Title: Holocarboxylase synthetase (Hlcs) in Rattus norvegicus

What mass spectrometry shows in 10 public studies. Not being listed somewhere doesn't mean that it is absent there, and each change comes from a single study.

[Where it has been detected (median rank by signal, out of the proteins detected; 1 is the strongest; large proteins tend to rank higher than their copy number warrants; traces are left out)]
* spinal cord; no. 2400 of 6700 (2 studies, 2200 to 2600)
* cultured neuronal cells; no. 2400 of 6300 (1 study)
* trigeminal ganglion; no. 3200 of 4800 (1 study)
* INS-1E cells; no. 4800 of 10000 (1 study)
* heart; no. 4600 of 6700 (1 study)
* neurointermediate lobe of pituitary; no. 4900 of 7300 (2 studies, 4300 to 5400)

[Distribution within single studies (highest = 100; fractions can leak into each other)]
* fractions of INS-1E cells: cytoplasm 100, whole 44, nucleus 44, membranes 9

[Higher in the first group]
* spontaneously hypertensive vs Wistar Kyoto rats, both 40 weeks old [frontal cortex of 40-week-old rats]: 1.7× (n=4)

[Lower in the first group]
* 7-day myotubes vs undifferentiated myoblasts [membrane-enriched fraction of rat L6 myoblast cell line differentiated into myotubes]: 1.4× (n=3)

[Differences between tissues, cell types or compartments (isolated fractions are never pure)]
* cytoplasm vs total lysate [Rattus norvegicus INS-1E cells]: 1.7× higher (n=3)
* membrane fraction vs total lysate [Rattus norvegicus INS-1E cells]: 5.9× lower (n=3)